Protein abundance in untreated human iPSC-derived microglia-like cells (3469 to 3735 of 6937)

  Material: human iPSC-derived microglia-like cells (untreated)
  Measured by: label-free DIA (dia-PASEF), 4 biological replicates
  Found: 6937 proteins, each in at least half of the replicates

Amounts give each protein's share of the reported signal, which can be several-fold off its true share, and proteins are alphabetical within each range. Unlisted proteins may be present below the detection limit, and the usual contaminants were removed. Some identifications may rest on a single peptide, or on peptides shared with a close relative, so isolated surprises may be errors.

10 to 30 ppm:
  ABCB10 ATP-binding cassette sub-family B member 10, mitochondrial [Q9NRK6]
  ACAD10 Acyl-CoA dehydrogenase family member 10 [Q6JQN1]
  AGBL4 Cytosolic carboxypeptidase 6 [Q5VU57]
  AIG1 Androgen-induced gene 1 protein [Q9NVV5]
  AKAP10 A-kinase anchor protein 10, mitochondrial [O43572]
  AKT2 RAC-beta serine/threonine-protein kinase [P31751]
  ALG11 GDP-Man:Man(3)GlcNAc(2)-PP-Dol alpha-1,2-mannosyltransferase [Q2TAA5]
  ANAPC1 Anaphase-promoting complex subunit 1 [Q9H1A4]
  ANAPC2 Anaphase-promoting complex subunit 2 [Q9UJX6]
  ANAPC7 Anaphase-promoting complex subunit 7 [Q9UJX3]
  ANKRD13A Ankyrin repeat domain-containing protein 13A [Q8IZ07]
  ARAF Serine/threonine-protein kinase A-Raf [P10398]
  ARFGAP2 ADP-ribosylation factor GTPase-activating protein 2 [Q8N6H7]
  ARFGEF2 Brefeldin A-inhibited guanine nucleotide-exchange protein 2 [Q9Y6D5]
  ATP6AP2 Renin receptor [O75787]
  AUH Methylglutaconyl-CoA hydratase, mitochondrial [Q13825]
  BCS1L Mitochondrial chaperone BCS1 [Q9Y276]
  BDH2 Dehydrogenase/reductase SDR family member 6 [Q9BUT1]
  BMP2K BMP-2-inducible protein kinase [Q9NSY1]
  BRD4 Bromodomain-containing protein 4 [O60885]
  BSCL2 Seipin [Q96G97]
  BTAF1 TATA-binding protein-associated factor 172 [O14981]
  BUD31 Protein BUD31 homolog [P41223]
  CADM1 Cell adhesion molecule 1 [Q9BY67]
  CARHSP1 Calcium-regulated heat-stable protein 1 [Q9Y2V2]
  CAST Calpastatin [P20810]
  CC2D1B Coiled-coil and C2 domain-containing protein 1B [Q5T0F9]
  CCDC127 Coiled-coil domain-containing protein 127 [Q96BQ5]
  CCNY Cyclin-Y [Q8ND76]
  CD1E T-cell surface glycoprotein CD1e, membrane-associated [P15812]
  CD44 CD44 antigen [P16070]
  CD58 Lymphocyte function-associated antigen 3 [P19256]
  CD86 T-lymphocyte activation antigen CD86 [P42081]
  CDC73 Parafibromin [Q6P1J9]
  CDK1 Cyclin-dependent kinase 1 [P06493]
  CDK2 Cyclin-dependent kinase 2 [P24941]
  CDK4 Cyclin-dependent kinase 4 [P11802]
  CHCHD6 MICOS complex subunit MIC25 [Q9BRQ6]
  CLNS1A Methylosome subunit pICln [P54105]
  CLUH Clustered mitochondria protein homolog [O75153]
  CLYBL Citramalyl-CoA lyase, mitochondrial [Q8N0X4]
  CNOT10 CCR4-NOT transcription complex subunit 10 [Q9H9A5]
  COG8 Conserved oligomeric Golgi complex subunit 8 [Q96MW5]
  COL6A1 Collagen alpha-1(VI) chain [P12109]
  COMMD7 COMM domain-containing protein 7 [Q86VX2]
  COPS7B COP9 signalosome complex subunit 7b [Q9H9Q2]
  COQ8B Atypical kinase COQ8B, mitochondrial [Q96D53]
  CPS1 Carbamoyl-phosphate synthase [ammonia], mitochondrial [P31327]
  CRBN Protein cereblon [Q96SW2]
  CREBBP CREB-binding protein [Q92793]
  CST7 Cystatin-F [O76096]
  CTDNEP1 CTD nuclear envelope phosphatase 1 [O95476]
  CYB5R4 Cytochrome b5 reductase 4 [Q7L1T6]
  CYBRD1 Plasma membrane ascorbate-dependent reductase CYBRD1 [Q53TN4]
  CYLD Ubiquitin carboxyl-terminal hydrolase CYLD [Q9NQC7]
  CYSTM1 Cysteine-rich and transmembrane domain-containing protein 1 [Q9H1C7]
  CYTH1 Cytohesin-1 [Q15438]
  DCTD Deoxycytidylate deaminase [P32321]
  DDA1 DET1- and DDB1-associated protein 1 [Q9BW61]
  DDAH2 Putative hydrolase DDAH2 [O95865]
  DDI2 Protein DDI1 homolog 2 [Q5TDH0]
  DDX3Y ATP-dependent RNA helicase DDX3Y [O15523]
  DGKZ Diacylglycerol kinase zeta [Q13574]
  DHX38 Pre-mRNA-splicing factor ATP-dependent RNA helicase PRP16 [Q92620]
  DICER1 Endoribonuclease Dicer [Q9UPY3]
  DMAC2 Distal membrane-arm assembly complex protein 2 [Q9NW81]
  DPP8 Dipeptidyl peptidase 8 [Q6V1X1]
  DTX3L E3 ubiquitin-protein ligase DTX3L [Q8TDB6]
  DVL2 Segment polarity protein dishevelled homolog DVL-2 [O14641]
  EIF2AK4 eIF-2-alpha kinase GCN2 [Q9P2K8]
  EIF2D Eukaryotic translation initiation factor 2D [P41214]
  ELMOD2 ELMO domain-containing protein 2 [Q8IZ81]
  ETV6 Transcription factor ETV6 [P41212]
  EXOC6 Exocyst complex component 6 [Q8TAG9]
  EXOSC10 Exosome complex component 10 [Q01780]
  EXOSC3 Exosome complex component RRP40 [Q9NQT5]
  FAF1 FAS-associated factor 1 [Q9UNN5]
  FAM114A2 Protein FAM114A2 [Q9NRY5]
  FASTKD5 FAST kinase domain-containing protein 5, mitochondrial [Q7L8L6]
  FGD4 FYVE, RhoGEF and PH domain-containing protein 4 [Q96M96]
  FIP1L1 Pre-mRNA 3'-end-processing factor FIP1 [Q6UN15]
  FKBP11 Peptidyl-prolyl cis-trans isomerase FKBP11 [Q9NYL4]
  FKBP8 Peptidyl-prolyl cis-trans isomerase FKBP8 [Q14318]
  FNDC3A Fibronectin type-III domain-containing protein 3A [Q9Y2H6]
  FRYL Protein furry homolog-like [O94915]
  FXR2 RNA-binding protein FXR2 [P51116]
  FYTTD1 UAP56-interacting factor [Q96QD9]
  GATAD2B Transcriptional repressor p66-beta [Q8WXI9]
  GEMIN5 Gem-associated protein 5 [Q8TEQ6]
  GFM2 Ribosome-releasing factor 2, mitochondrial [Q969S9]
  GIMAP5 GTPase IMAP family member 5 [Q96F15]
  GMFB Glia maturation factor beta [P60983]
  GNA12 Guanine nucleotide-binding protein subunit alpha-12 [Q03113]
  GNPTG N-acetylglucosamine-1-phosphotransferase subunit gamma [Q9UJJ9]
  GOPC Golgi-associated PDZ and coiled-coil motif-containing protein [Q9HD26]
  GOSR1 Golgi SNAP receptor complex member 1 [O95249]
  GRWD1 Glutamate-rich WD repeat-containing protein 1 [Q9BQ67]
  HACE1 E3 ubiquitin-protein ligase HACE1 [Q8IYU2]
  HEATR5B HEAT repeat-containing protein 5B [Q9P2D3]
  HMGCS1 Hydroxymethylglutaryl-CoA synthase, cytoplasmic [Q01581]
  HNRNPA1L2 Heterogeneous nuclear ribonucleoprotein A1-like 2 [Q32P51]
  HSPA14 Heat shock 70 kDa protein 14 [Q0VDF9]
  IKZF1 DNA-binding protein Ikaros [Q13422]
  IMPACT Protein IMPACT [Q9P2X3]
  INTS13 Integrator complex subunit 13 [Q9NVM9]
  INTS8 Integrator complex subunit 8 [Q75QN2]
  ITCH E3 ubiquitin-protein ligase Itchy homolog [Q96J02]
  ITPK1 Inositol-tetrakisphosphate 1-kinase [Q13572]
  KCTD21 BTB/POZ domain-containing protein KCTD21 [Q4G0X4]
  KDM3B Lysine-specific demethylase 3B [Q7LBC6]
  KIFBP KIF-binding protein [Q96EK5]
  KRAS GTPase KRas [P01116]
  LDAH Lipid droplet-associated hydrolase [Q9H6V9]
  LEO1 RNA polymerase-associated protein LEO1 [Q8WVC0]
  LGALS8 Galectin-8 [O00214]
  LMAN2L VIP36-like protein [Q9H0V9]
  LPIN2 Phosphatidate phosphatase LPIN2 [Q92539]
  LRP2 Low-density lipoprotein receptor-related protein 2 [P98164]
  MAD1L1 Mitotic spindle assembly checkpoint protein MAD1 [Q9Y6D9]
  MAP2K3 Dual specificity mitogen-activated protein kinase kinase 3 [P46734]
  MAP3K5 Mitogen-activated protein kinase kinase kinase 5 [Q99683]
  MAPKAPK2 MAP kinase-activated protein kinase 2 [P49137]
  MCMBP Mini-chromosome maintenance complex-binding protein [Q9BTE3]
  MDN1 Midasin [Q9NU22]
  MED18 Mediator of RNA polymerase II transcription subunit 18 [Q9BUE0]
  MIA2 Melanoma inhibitory activity protein 2 [Q96PC5]
  MIX23 Protein MIX23 [Q4VC31]
  MRPL40 Large ribosomal subunit protein mL40 [Q9NQ50]
  MRPL49 Large ribosomal subunit protein mL49 [Q13405]
  MSR1 Macrophage scavenger receptor types I and II [P21757]
  MTFMT Methionyl-tRNA formyltransferase, mitochondrial [Q96DP5]
  MTPAP Poly(A) RNA polymerase, mitochondrial [Q9NVV4]
  MYO6 Unconventional myosin-VI [Q9UM54]
  NCBP2 Nuclear cap-binding protein subunit 2 [P52298]
  NDUFAF7 Protein arginine methyltransferase NDUFAF7, mitochondrial [Q7L592]
  NLRP1 NACHT, LRR and PYD domains-containing protein 1 [Q9C000]
  NMD3 60S ribosomal export protein NMD3 [Q96D46]
  NRBP1 Nuclear receptor-binding protein [Q9UHY1]
  NSFL1C NSFL1 cofactor p47 [Q9UNZ2]
  NUMB Protein numb homolog [P49757]
  OGA Protein O-GlcNAcase [O60502]
  OS9 Protein OS-9 [Q13438]
  OXSM 3-oxoacyl-[acyl-carrier-protein] synthase, mitochondrial [Q9NWU1]
  P3H1 Prolyl 3-hydroxylase 1 [Q32P28]
  PAM16 Mitochondrial import inner membrane translocase subunit TIM16 [Q9Y3D7]
  PARN Poly(A)-specific ribonuclease PARN [O95453]
  PARP9 Protein mono-ADP-ribosyltransferase PARP9 [Q8IXQ6]
  PCID2 PCI domain-containing protein 2 [Q5JVF3]
  PCNP PEST proteolytic signal-containing nuclear protein [Q8WW12]
  PCTP Phosphatidylcholine transfer protein [Q9UKL6]
  PDCD11 Protein RRP5 homolog [Q14690]
  PEF1 Peflin [Q9UBV8]
  PGK2 Phosphoglycerate kinase 2 [P07205]
  PGPEP1 Pyroglutamyl-peptidase 1 [Q9NXJ5]
  PIGK GPI-anchor transamidase [Q92643]
  PIGT GPI-anchor transamidase component PIGT [Q969N2]
  PIGU GPI-anchor transamidase component PIGU [Q9H490]
  PIK3C2A Phosphatidylinositol 4-phosphate 3-kinase C2 domain-containing subunit alpha [O00443]
  PIK3R4 Phosphoinositide 3-kinase regulatory subunit 4 [Q99570]
  PIN4 Peptidyl-prolyl cis-trans isomerase NIMA-interacting 4 [Q9Y237]
  PIP4K2C Phosphatidylinositol 5-phosphate 4-kinase type-2 gamma [Q8TBX8]
  PITPNM1 Membrane-associated phosphatidylinositol transfer protein 1 [O00562]
  POLD1 DNA polymerase delta catalytic subunit [P28340]
  POP1 Ribonucleases P/MRP protein subunit POP1 [Q99575]
  POU2F1 POU domain, class 2, transcription factor 1 [P14859]
  PPFIA1 Liprin-alpha-1 [Q13136]
  PPIL2 RING-type E3 ubiquitin-protein ligase PPIL2 [Q13356]
  PPP1R8 Nuclear inhibitor of protein phosphatase 1 [Q12972]
  PPP2R5E Serine/threonine-protein phosphatase 2A 56 kDa regulatory subunit epsilon isoform [Q16537]
  PPP6R2 Serine/threonine-protein phosphatase 6 regulatory subunit 2 [O75170]
  PRRC2C Protein PRRC2C [Q9Y520]
  PSEN1 Presenilin-1 [P49768]
  PSME4 Proteasome activator complex subunit 4 [Q14997]
  PUM2 Pumilio homolog 2 [Q8TB72]
  PUM3 Pumilio homolog 3 [Q15397]
  QRSL1 Glutamyl-tRNA(Gln) amidotransferase subunit A, mitochondrial [Q9H0R6]
  RAB23 Ras-related protein Rab-23 [Q9ULC3]
  RABGGTB Geranylgeranyl transferase type-2 subunit beta [P53611]
  RAP2C Ras-related protein Rap-2c [Q9Y3L5]
  RASA2 Ras GTPase-activating protein 2 [Q15283]
  RASGRP3 Ras guanyl-releasing protein 3 [Q8IV61]
  RBM3 RNA-binding protein 3 [P98179]
  RBPJ Recombining binding protein suppressor of hairless [Q06330]
  RCOR3 REST corepressor 3 [Q9P2K3]
  RNF14 E3 ubiquitin-protein ligase RNF14 [Q9UBS8]
  RNF20 E3 ubiquitin-protein ligase BRE1A [Q5VTR2]
  RNF40 E3 ubiquitin-protein ligase BRE1B [O75150]
  RNGTT mRNA-capping enzyme [O60942]
  RPS6KB2 Ribosomal protein S6 kinase beta-2 [Q9UBS0]
  SCAF8 SR-related and CTD-associated factor 8 [Q9UPN6]
  SCRIB Protein scribble homolog [Q14160]
  SDR39U1 Epimerase family protein SDR39U1 [Q9NRG7]
  SELENOO Protein adenylyltransferase SelO, mitochondrial [Q9BVL4]
  SFXN2 Sideroflexin-2 [Q96NB2]
  SGK3 Serine/threonine-protein kinase Sgk3 [Q96BR1]
  SH3BP1 SH3 domain-binding protein 1 [Q9Y3L3]
  SIDT2 SID1 transmembrane family member 2 [Q8NBJ9]
  SIN3A Paired amphipathic helix protein Sin3a [Q96ST3]
  SIRT5 NAD-dependent protein deacylase sirtuin-5, mitochondrial [Q9NXA8]
  SLC11A2 Natural resistance-associated macrophage protein 2 [P49281]
  SLC12A6 Solute carrier family 12 member 6 [Q9UHW9]
  SLC25A44 Solute carrier family 25 member 44 [Q96H78]
  SLC29A3 Equilibrative nucleoside transporter 3 [Q9BZD2]
  SLC2A5 Solute carrier family 2, facilitated glucose transporter member 5 [P22732]
  SLC2A6 Solute carrier family 2, facilitated glucose transporter member 6 [Q9UGQ3]
  SLC35B2 Adenosine 3'-phospho 5'-phosphosulfate transporter 1 [Q8TB61]
  SLC46A1 Proton-coupled folate transporter [Q96NT5]
  SLCO2B1 Solute carrier organic anion transporter family member 2B1 [O94956]
  SMAD2 Mothers against decapentaplegic homolog 2 [Q15796]
  SMDT1 Essential MCU regulator, mitochondrial [Q9H4I9]
  SNX11 Sorting nexin-11 [Q9Y5W9]
  SORT1 Sortilin [Q99523]
  SPTAN1 Spectrin alpha chain, non-erythrocytic 1 [Q13813]
  SQSTM1 Sequestosome-1 [Q13501]
  SSU72 RNA polymerase II subunit A C-terminal domain phosphatase SSU72 [Q9NP77]
  STRN3 Striatin-3 [Q13033]
  STUB1 E3 ubiquitin-protein ligase CHIP [Q9UNE7]
  STXBP1 Syntaxin-binding protein 1 [P61764]
  SUPV3L1 ATP-dependent RNA helicase SUPV3L1, mitochondrial [Q8IYB8]
  SYF2 Pre-mRNA-splicing factor SYF2 [O95926]
  SYT2 Synaptotagmin-2 [Q8N9I0]
  TBC1D10B TBC1 domain family member 10B [Q4KMP7]
  TBCC Tubulin-specific chaperone C [Q15814]
  TBCE Tubulin-specific chaperone E [Q15813]
  TBL1X F-box-like/WD repeat-containing protein TBL1X [O60907]
  TCEA2 Transcription elongation factor A protein 2 [Q15560]
  TFEB Transcription factor EB [P19484]
  TFG Protein TFG [Q92734]
  TGFBRAP1 Transforming growth factor-beta receptor-associated protein 1 [Q8WUH2]
  THOC7 THO complex subunit 7 [Q6I9Y2]
  TIAM1 Rho guanine nucleotide exchange factor TIAM1 [Q13009]
  TJP1 Tight junction protein 1 [Q07157]
  TLR8 Toll-like receptor 8 [Q9NR97]
  TM6SF1 Transmembrane 6 superfamily member 1 [Q9BZW5]
  TMBIM1 Protein lifeguard 3 [Q969X1]
  TMEM258 Dolichyl-diphosphooligosaccharide--protein glycosyltransferase subunit TMEM258 [P61165]
  TMEM63A Mechanosensitive cation channel TMEM63A [O94886]
  TMLHE Trimethyllysine dioxygenase, mitochondrial [Q9NVH6]
  TMPPE Transmembrane protein with metallophosphoesterase domain [Q6ZT21]
  TRAPPC13 Trafficking protein particle complex subunit 13 [A5PLN9]
  TRIM22 E3 ubiquitin-protein ligase TRIM22 [Q8IYM9]
  TRIM26 Tripartite motif-containing protein 26 [Q12899]
  TRIM32 E3 ubiquitin-protein ligase TRIM32 [Q13049]
  TRIM33 E3 ubiquitin-protein ligase TRIM33 [Q9UPN9]
  TRIP10 Cdc42-interacting protein 4 [Q15642]
  TRMT2A tRNA (uracil-5-)-methyltransferase homolog A [Q8IZ69]
  TRPV2 Transient receptor potential cation channel subfamily V member 2 [Q9Y5S1]
  TSC2 Tuberin [P49815]
  TTC38 Tetratricopeptide repeat protein 38 [Q5R3I4]
  TUBA1C Tubulin alpha-1C chain [Q9BQE3]
  UBE2E1 Ubiquitin-conjugating enzyme E2 E1 [P51965]
  UBE2Q1 Ubiquitin-conjugating enzyme E2 Q1 [Q7Z7E8]
  UBE4B Ubiquitin conjugation factor E4 B [O95155]
  UBL4A Ubiquitin-like protein 4A [P11441]
  UBR2 E3 ubiquitin-protein ligase UBR2 [Q8IWV8]
  UEVLD Ubiquitin-conjugating enzyme E2 variant 3 [Q8IX04]
  UNC13D Protein unc-13 homolog D [Q70J99]
  UTP18 U3 small nucleolar RNA-associated protein 18 homolog [Q9Y5J1]
  VASH1 Tubulinyl-Tyr carboxypeptidase 1 [Q7L8A9]
  VAV2 Guanine nucleotide exchange factor VAV2 [P52735]
  VPS52 Vacuolar protein sorting-associated protein 52 homolog [Q8N1B4]
  VPS8 Vacuolar protein sorting-associated protein 8 homolog [Q8N3P4]
  WDR48 WD repeat-containing protein 48 [Q8TAF3]
  WDR55 WD repeat-containing protein 55 [Q9H6Y2]
  XRCC4 DNA repair protein XRCC4 [Q13426]
  YIPF4 Protein YIPF4 [Q9BSR8]
  ZSWIM1 Zinc finger SWIM domain-containing protein 1 [Q9BR11]